**SG-9 (Glycosyltransferase) in Glycine max**

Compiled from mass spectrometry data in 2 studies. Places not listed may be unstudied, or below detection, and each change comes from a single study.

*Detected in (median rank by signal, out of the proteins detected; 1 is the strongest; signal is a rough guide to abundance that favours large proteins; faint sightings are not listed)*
* root; #1300 of 5500 (1 study)
* radicle; #1500 of 3100 (1 study)

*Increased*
* roots including hypocotyl of 4-day-old soybean seedlings, cultivar Enrei | flooding (2 days) vs non-flooded, in wild type | 1.6× (n=3)
* roots including hypocotyl of 4-day-old soybean seedlings, flooding-tolerant mutant line | flooding (2 days) vs non-flooded, in mutant line | 1.9× (n=3)